Title: psf-3 – DNA replication complex GINS protein PSF3 in Caenorhabditis elegans [Q9BL54]

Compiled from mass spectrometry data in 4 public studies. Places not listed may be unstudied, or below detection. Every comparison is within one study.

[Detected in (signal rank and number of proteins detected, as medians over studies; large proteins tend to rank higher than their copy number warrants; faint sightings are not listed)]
- embryo: #1300 of 1900 (1 study)

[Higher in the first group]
- day 6 vs day 0, wild type [insoluble protein aggregates from Caenorhabditis elegans]: 1.7x (n=3)
- ufd-3 mutant vs wild type [whole Caenorhabditis elegans worms]: 2.7x (n=3)
- adult day 12 vs adult day 2, both control RNAi [whole adult Caenorhabditis elegans worms fed E. coli HT115]: 1.6x (n=5)

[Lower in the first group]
- tif-1A RNAi vs control RNAi at adult day 12 [whole adult Caenorhabditis elegans worms fed E. coli HT115]: 1.9x (n=5)